# Bos taurus Sarcoplasmic/endoplasmic reticulum calcium ATPase 1 (ATP2A1)

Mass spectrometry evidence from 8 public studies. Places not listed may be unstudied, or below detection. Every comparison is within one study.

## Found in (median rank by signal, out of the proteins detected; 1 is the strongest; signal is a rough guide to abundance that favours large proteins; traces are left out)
  longissimus thoracis muscle: rank 25 of 600 (1 study)
  skeletal muscle: rank 30 of 580 (2 studies, 25 to 36)
  cumulus cells: rank 700 of 2100 (1 study)
  sperm: rank 860 of 2500 (1 study)
  peripheral blood lymphocytes: rank 910 of 1900 (1 study)
  myoblasts: rank 2800 of 4800 (1 study)

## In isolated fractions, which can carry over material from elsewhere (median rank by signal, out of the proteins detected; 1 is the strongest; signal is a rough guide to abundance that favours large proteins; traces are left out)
  heart, mitochondria: rank 1000 of 3500 (1 study)

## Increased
  conventional differentiation medium vs undifferentiated myoblasts in myoblast medium, in primary bovine myoblast lines derived from skeletal muscle and expanded in culture: 2.3× (n=2)